**E3 ubiquitin-protein ligase RNF123 (RNF123) in Bos taurus**

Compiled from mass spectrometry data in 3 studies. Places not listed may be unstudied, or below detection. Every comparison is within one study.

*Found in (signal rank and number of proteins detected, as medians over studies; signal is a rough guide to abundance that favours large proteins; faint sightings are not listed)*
kidney  rank 2400 of 5200 (1 study)
arcuate nucleus  rank 2600 of 4300 (1 study)

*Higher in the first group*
conventional differentiation medium vs undifferentiated myoblasts in myoblast medium — primary bovine myoblast lines derived from skeletal muscle and expanded in culture — 1.5× (n=2)